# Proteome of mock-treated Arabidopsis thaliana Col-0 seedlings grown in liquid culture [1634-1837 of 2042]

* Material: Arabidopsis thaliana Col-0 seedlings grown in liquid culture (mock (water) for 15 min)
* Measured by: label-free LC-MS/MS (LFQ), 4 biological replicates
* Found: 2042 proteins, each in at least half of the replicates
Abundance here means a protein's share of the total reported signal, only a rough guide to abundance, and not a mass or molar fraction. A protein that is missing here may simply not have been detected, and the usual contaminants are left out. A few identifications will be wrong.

| Gene | Protein name | Share (ppm) | Seen in |
| --- | --- | --- | --- |
| REC2 | Protein REDUCED CHLOROPLAST COVERAGE 2 | 25 | 2/4 |
| ERDJ3B | DnaJ protein ERDJ3B | 25 | 4/4 |
| UCH3 | Ubiquitin carboxyl-terminal hydrolase 3 | 25 | 4/4 |
| SMD3B | Small nuclear ribonucleoprotein SmD3b | 25 | 2/4 |
| PNSL3 | Photosynthetic NDH subunit of lumenal location 3, chloroplastic | 25 | 3/4 |
| ATHX | Thioredoxin X, chloroplastic | 25 | 2/4 |
| At4g34450 | Coatomer subunit gamma | 24 | 3/4 |
| EIF(ISO)4G2 | Eukaryotic translation initiation factor isoform 4G-2 | 24 | 3/4 |
| NIFU2 | NifU-like protein 2, chloroplastic | 24 | 4/4 |
| ABCI8 | Iron-sulfur cluster assembly SufBD family protein ABCI8, chloroplastic | 24 | 3/4 |
| EMB2731 | ER membrane protein complex subunit 8/9 homolog | 24 | 4/4 |
| SCPL24 | Serine carboxypeptidase 24 | 24 | 4/4 |
| PYD2 | Dihydropyrimidinase | 24 | 3/4 |
| At4g13200 | Uncharacterized protein At4g13200, chloroplastic | 24 | 4/4 |
| NIA2 | Nitrate reductase [NADH] 2 | 24 | 3/4 |
| EMB2768 | Tyrosine--tRNA ligase, chloroplastic/mitochondrial | 24 | 4/4 |
| PES1 | Phytyl ester synthase 1, chloroplastic | 24 | 3/4 |
| DHDPS1 | 4-hydroxy-tetrahydrodipicolinate synthase 1, chloroplastic | 23 | 2/4 |
| ELF5A-3 | Eukaryotic translation initiation factor 5A-3 | 23 | 4/4 |
| NFS2 | Cysteine desulfurase 1, chloroplastic | 23 | 3/4 |
| ACP2 | Acyl carrier protein 2, chloroplastic | 23 | 3/4 |
| At5g38830 | Cysteine--tRNA ligase 2, cytoplasmic | 23 | 4/4 |
| ORP3B | Oxysterol-binding protein-related protein 3B | 23 | 4/4 |
| PUR7 | Phosphoribosylaminoimidazole-succinocarboxamide synthase, chloroplastic | 23 | 3/4 |
| STR4A | Rhodanese-like domain-containing protein 4A, chloroplastic | 23 | 4/4 |
| TFCB | Tubulin-folding cofactor B | 23 | 4/4 |
| GGH2 | Gamma-glutamyl hydrolase 2 | 23 | 4/4 |
| DHNAT1 | 1,4-dihydroxy-2-naphthoyl-CoA thioesterase 1 | 23 | 3/4 |
| UGT74D1 | UDP-glycosyltransferase 74D1 | 23 | 4/4 |
| At5g16590 | Probable inactive receptor kinase At5g16590 | 23 | 3/4 |
| At4g33760 | Aspartate--tRNA ligase, chloroplastic/mitochondrial | 23 | 4/4 |
| At1g43190 | Polypyrimidine tract-binding protein homolog 3 | 23 | 3/4 |
| CAR8 | Protein C2-DOMAIN ABA-RELATED 8 | 23 | 4/4 |
| At4g18970 | GDSL esterase/lipase At4g18970 | 22 | 3/4 |
| SE | Serrate RNA effector molecule | 22 | 4/4 |
| AGD7 | ADP-ribosylation factor GTPase-activating protein AGD7 | 22 | 4/4 |
| PRP3 | Proline-rich protein 3 | 22 | 2/4 |
| MAP65-1 | 65-kDa microtubule-associated protein 1 | 22 | 4/4 |
| PP2AA1 | Serine/threonine-protein phosphatase 2A 65 kDa regulatory subunit A alpha isoform | 22 | 3/4 |
| AARE | Acylamino-acid-releasing enzyme | 22 | 3/4 |
| PRS5 | Ribose-phosphate pyrophosphokinase 5, chloroplastic | 22 | 3/4 |
| At3g02760 | Histidine--tRNA ligase, cytoplasmic | 22 | 2/4 |
| At2g33255 | Haloacid dehalogenase-like hydrolase domain-containing protein At2g33255 | 22 | 3/4 |
| CLPP3 | ATP-dependent Clp protease proteolytic subunit 3, chloroplastic | 22 | 3/4 |
| CYP26-2 | Peptidyl-prolyl cis-trans isomerase CYP26-2, chloroplastic | 22 | 4/4 |
| OTU2 | OVARIAN TUMOR DOMAIN-containing deubiquitinating enzyme 2 | 22 | 4/4 |
| GGT3 | Glutathione hydrolase 3 | 22 | 4/4 |
| GET3A | ATPase GET3A | 21 | 4/4 |
| KDSA2 | 2-dehydro-3-deoxyphosphooctonate aldolase 2 | 21 | 4/4 |
| BIO2 | Biotin synthase, mitochondrial | 21 | 3/4 |
| PAP10 | Probable plastid-lipid-associated protein 10, chloroplastic | 21 | 4/4 |
| JOX2 | Jasmonate-induced oxygenase 2 | 21 | 4/4 |
| RPL28C | Large ribosomal subunit protein eL28y | 21 | 3/4 |
| VIP3 | WD repeat-containing protein VIP3 | 21 | 2/4 |
| HLB1 | Protein HLB1 | 21 | 4/4 |
| PKP3 | Plastidial pyruvate kinase 3, chloroplastic | 21 | 4/4 |
| At5g05010 | Coatomer subunit delta | 21 | 3/4 |
| rps3 | Small ribosomal subunit protein uS3c | 21 | 2/4 |
| HIT4 | Protein HEAT INTOLERANT 4 | 21 | 3/4 |
| FKBP16-1 | Peptidyl-prolyl cis-trans isomerase FKBP16-1, chloroplastic | 21 | 3/4 |
| At4g24780 | Probable pectate lyase 18 | 21 | 3/4 |
| At5g38940/At5g38930 | Germin-like protein subfamily 1 member 11 | 21 | 3/4 |
| USP | UDP-sugar pyrophosphorylase | 21 | 4/4 |
| Mge1 | GrpE protein homolog 1, mitochondrial | 21 | 4/4 |
| AKR4C11 | Aldo-keto reductase family 4 member C11 | 21 | 4/4 |
| THIC | Phosphomethylpyrimidine synthase, chloroplastic | 21 | 3/4 |
| NUDT26 | Nudix hydrolase 26, chloroplastic | 21 | 2/4 |
| ECI2 | Enoyl-CoA delta isomerase 2, peroxisomal | 21 | 4/4 |
| RPN1A | 26S proteasome non-ATPase regulatory subunit 2 homolog A | 21 | 3/4 |
| GGPPS1 | Heterodimeric geranylgeranyl pyrophosphate synthase large subunit 1, chloroplastic | 20 | 3/4 |
| GLTP1 | Glycolipid transfer protein 1 | 20 | 4/4 |
| VTE3 | 2-methyl-6-phytyl-1,4-hydroquinone methyltransferase, chloroplastic | 20 | 3/4 |
| CRD1 | Magnesium-protoporphyrin IX monomethyl ester [oxidative] cyclase, chloroplastic | 20 | 4/4 |
| At5g16400 | Thioredoxin F2, chloroplastic | 20 | 2/4 |
| ACLA-1 | ATP-citrate synthase alpha chain protein 1 | 20 | 4/4 |
| RNS2 | Ribonuclease 2 | 20 | 3/4 |
| At5g51830 | Probable fructokinase-7 | 20 | 3/4 |
| PRS3 | Ribose-phosphate pyrophosphokinase 3, chloroplastic | 20 | 3/4 |
| At4g17560 | Large ribosomal subunit protein bL19cz | 20 | 2/4 |
| OTU5 | OVARIAN TUMOR DOMAIN-containing deubiquitinating enzyme 5 | 20 | 4/4 |
| OEP80 | Outer envelope protein 80, chloroplastic | 20 | 3/4 |
| RGGA | RGG repeats nuclear RNA binding protein A | 20 | 3/4 |
| VDE1 | Violaxanthin de-epoxidase, chloroplastic | 19 | 4/4 |
| STR2 | Thiosulfate/3-mercaptopyruvate sulfurtransferase 2 | 19 | 4/4 |
| SAHH2 | Adenosylhomocysteinase 2 | 19 | 4/4 |
| PSAK | Photosystem I reaction center subunit psaK, chloroplastic | 19 | 3/4 |
| PP2AA2 | Serine/threonine-protein phosphatase 2A 65 kDa regulatory subunit A beta isoform | 19 | 4/4 |
| ChiC | Class V chitinase | 19 | 4/4 |
| APR2 | 5'-adenylylsulfate reductase 2, chloroplastic | 19 | 4/4 |
| PFP-BETA2 | Pyrophosphate--fructose 6-phosphate 1-phosphotransferase subunit beta 2 | 19 | 4/4 |
| PNSL4 | Photosynthetic NDH subunit of lumenal location 4, chloroplastic | 19 | 2/4 |
| LAP3 | Leucine aminopeptidase 3, chloroplastic | 19 | 3/4 |
| PPI1 | Proton pump-interactor 1 | 19 | 3/4 |
| GSTT1 | Glutathione S-transferase T1 | 19 | 4/4 |
| CLPF | Clp protease adapter protein ClpF, chloroplastic | 19 | 3/4 |
| SNX2A | Sorting nexin 2A | 19 | 4/4 |
| TOL9 | TOM1-like protein 9 | 19 | 4/4 |
| RPL29 | Large ribosomal subunit protein uL29c | 19 | 2/4 |
| ABCE2 | ABC transporter E family member 2 | 19 | 3/4 |
| CSN5A | COP9 signalosome complex subunit 5a | 19 | 4/4 |
| GEM | GLABRA2 expression modulator | 18 | 4/4 |
| DPE2 | 4-alpha-glucanotransferase DPE2 | 18 | 3/4 |
| CPK3 | Calcium-dependent protein kinase 3 | 18 | 3/4 |
| RPL19C | Large ribosomal subunit protein eL19y | 18 | 2/4 |
| CLH1 | Chlorophyllase-1 | 18 | 4/4 |
| RBP47B | Polyadenylate-binding protein RBP47B | 18 | 2/4 |
| FMT | Clustered mitochondria protein | 18 | 3/4 |
| PRMT10 | Protein arginine N-methyltransferase PRMT10 | 18 | 3/4 |
| EXLA1 | Expansin-like A1 | 18 | 3/4 |
| CM1 | Chorismate mutase 1, chloroplastic | 18 | 4/4 |
| MSI4 | WD-40 repeat-containing protein MSI4 | 18 | 4/4 |
| PAT1 | Anthranilate phosphoribosyltransferase, chloroplastic | 18 | 3/4 |
| LRR-RLK | Probable leucine-rich repeat receptor-like serine/threonine-protein kinase At3g14840 | 18 | 3/4 |
| CXE4 | Probable carboxylesterase 4, mitochondrial | 18 | 3/4 |
| C/VIF1 | Cell wall / vacuolar inhibitor of fructosidase 1 | 18 | 4/4 |
| HOL3 | Probable thiol methyltransferase 2 | 18 | 4/4 |
| PER38 | Peroxidase 38 | 18 | 3/4 |
| DIR14 | Dirigent protein 14 | 18 | 4/4 |
| MPK4 | Mitogen-activated protein kinase 4 | 18 | 4/4 |
| HISN7 | Bifunctional phosphatase IMPL2, chloroplastic | 18 | 4/4 |
| AHB1 | Anaerobic nitrite reductase AHB1 | 17 | 2/4 |
| NUP50A | Nuclear pore complex protein NUP50A | 17 | 2/4 |
| ARP4 | Actin-related protein 4 | 17 | 4/4 |
| AUXI1 | Auxilin-related protein 1 | 17 | 4/4 |
| SYCO | Cysteine--tRNA ligase, chloroplastic/mitochondrial | 17 | 4/4 |
| IDH2 | Isocitrate dehydrogenase [NAD] regulatory subunit 2, mitochondrial | 17 | 3/4 |
| DRP2A | Dynamin-2A | 17 | 3/4 |
| At2g38610 | KH domain-containing protein At2g38610 | 17 | 3/4 |
| SBE2.2 | 1,4-alpha-glucan-branching enzyme 2-2, chloroplastic/amyloplastic | 17 | 4/4 |
| PUX7 | Plant UBX domain-containing protein 7 | 17 | 3/4 |
| RPN5A | 26S proteasome non-ATPase regulatory subunit 12 homolog A | 17 | 3/4 |
| ECR1 | NEDD8-activating enzyme E1 catalytic subunit | 17 | 3/4 |
| ACD11 | Accelerated cell death 11 | 17 | 4/4 |
| RPN2 | Dolichyl-diphosphooligosaccharide--protein glycosyltransferase subunit 2 | 17 | 3/4 |
| PAE12 | Pectin acetylesterase 12 | 17 | 4/4 |
| PDS | 15-cis-phytoene desaturase, chloroplastic/chromoplastic | 17 | 3/4 |
| SRPP | Protein SEED AND ROOT HAIR PROTECTIVE PROTEIN | 17 | 3/4 |
| DXS | 1-deoxy-D-xylulose-5-phosphate synthase, chloroplastic | 17 | 2/4 |
| UBC27 | Ubiquitin-conjugating enzyme E2 27 | 17 | 4/4 |
| GRXC5 | Glutaredoxin-C5, chloroplastic | 17 | 4/4 |
| At5g44380 | Berberine bridge enzyme-like 24 | 16 | 2/4 |
| At4g34730 | Probable ribosome-binding factor A, chloroplastic | 16 | 4/4 |
| At5g10770 | Aspartyl protease family protein At5g10770 | 16 | 3/4 |
| EDD1 | Glycine--tRNA ligase, chloroplastic/mitochondrial 2 | 16 | 2/4 |
| NDC1 | Alternative NAD(P)H-ubiquinone oxidoreductase C1, chloroplastic/mitochondrial | 16 | 3/4 |
| RPS9M | Small ribosomal subunit protein uS9m | 16 | 4/4 |
| SOQ1 | Protein SUPPRESSOR OF QUENCHING 1, chloroplastic | 16 | 3/4 |
| PUX8 | Plant UBX domain-containing protein 8 | 16 | 3/4 |
| PBE2 | Proteasome subunit beta type-5-B | 16 | 2/4 |
| AMY3 | Alpha-amylase 3, chloroplastic | 16 | 3/4 |
| P4H2 | Prolyl 4-hydroxylase 2 | 16 | 3/4 |
| ERF1-3 | Eukaryotic peptide chain release factor subunit 1-3 | 16 | 4/4 |
| KPNB1 | Importin subunit beta-1 | 16 | 4/4 |
| MES1 | Methylesterase 1 | 16 | 3/4 |
| WPP1 | WPP domain-containing protein 1 | 16 | 3/4 |
| RPS16A | Small ribosomal subunit protein uS9z | 16 | 3/4 |
| PER16 | Peroxidase 16 | 16 | 4/4 |
| PYRD | Riboflavin biosynthesis protein PYRD, chloroplastic | 16 | 3/4 |
| PSL4 | Glucosidase 2 subunit beta | 16 | 2/4 |
| AIG2C | Protein AIG2 C | 15 | 3/4 |
| GAMMACA1 | Gamma carbonic anhydrase 1, mitochondrial | 15 | 3/4 |
| SRG1 | Protein SRG1 | 15 | 4/4 |
| At1g08880/At1g54690 | Probable histone H2AXa | 15 | 3/4 |
| CYP73A5 | Trans-cinnamate 4-monooxygenase | 15 | 3/4 |
| SRK2B | Serine/threonine-protein kinase SRK2B | 15 | 2/4 |
| ndhS | NAD(P)H-quinone oxidoreductase subunit S, chloroplastic | 15 | 4/4 |
| At5g18400 | Anamorsin homolog | 15 | 3/4 |
| At3g18410 | NADH dehydrogenase [ubiquinone] 1 beta subcomplex subunit 10-B | 15 | 4/4 |
| SYP22 | Syntaxin-22 | 15 | 4/4 |
| At3g45770 | Enoyl-[acyl-carrier-protein] reductase, mitochondrial | 15 | 3/4 |
| RPP0C | Large ribosomal subunit protein uL10x | 15 | 3/4 |
| At5g13850 | Nascent polypeptide-associated complex subunit alpha-like protein 3 | 15 | 3/4 |
| CTL1 | Chitinase-like protein 1 | 15 | 3/4 |
| ORP3C | Oxysterol-binding protein-related protein 3C | 15 | 3/4 |
| TOL3 | TOM1-like protein 3 | 15 | 4/4 |
| ndhO | NAD(P)H-quinone oxidoreductase subunit O, chloroplastic | 15 | 2/4 |
| AIR3 | Subtilisin-like protease SBT5.3 | 15 | 4/4 |
| MSRB1 | Peptide methionine sulfoxide reductase B1, chloroplastic | 15 | 4/4 |
| GSTU16 | Glutathione S-transferase U16 | 15 | 4/4 |
| EPSIN1 | Clathrin interactor EPSIN 1 | 15 | 2/4 |
| ECH2 | Enoyl-CoA hydratase 2, peroxisomal | 15 | 2/4 |
| ABCF1 | ABC transporter F family member 1 | 15 | 3/4 |
| LACS4 | Long chain acyl-CoA synthetase 4 | 14 | 3/4 |
| RH52 | DEAD-box ATP-dependent RNA helicase 52 | 14 | 4/4 |
| NUP62 | Nuclear pore complex protein NUP62 | 14 | 4/4 |
| TOC34 | Translocase of chloroplast 34, chloroplastic | 14 | 2/4 |
| PAP85 | Vicilin-like seed storage protein At3g22640 | 14 | 2/4 |
| AAO | L-ascorbate oxidase | 14 | 4/4 |
| TRX1 | Thioredoxin H1 | 14 | 3/4 |
| GID8 | Protein GID8 homolog | 14 | 2/4 |
| CSY2 | Citrate synthase 2, peroxisomal | 14 | 3/4 |
| FLA15 | Fasciclin-like arabinogalactan protein 15 | 14 | 3/4 |
| STY46 | Serine/threonine-protein kinase STY46 | 14 | 2/4 |
| PCO3 | Plant cysteine oxidase 3 | 14 | 4/4 |
| BGLU16 | Beta-glucosidase 16 | 14 | 4/4 |
| CHI3 | Probable chalcone--flavanone isomerase 3 | 14 | 3/4 |
| At4g10320 | Isoleucine--tRNA ligase, cytoplasmic | 13 | 2/4 |
| PYR1 | Abscisic acid receptor PYR1 | 13 | 4/4 |
| CYP18-2 | Peptidyl-prolyl cis-trans isomerase CYP18-2 | 13 | 2/4 |
| RAE1 | Protein RAE1 | 13 | 4/4 |
| LPR2 | Multicopper oxidase LPR2 | 13 | 4/4 |
| G6PD1 | Glucose-6-phosphate 1-dehydrogenase 1, chloroplastic | 13 | 4/4 |
| EXA1 | Protein ESSENTIAL FOR POTEXVIRUS ACCUMULATION 1 | 13 | 4/4 |
| TGD2 | Protein TRIGALACTOSYLDIACYLGLYCEROL 2, chloroplastic | 13 | 3/4 |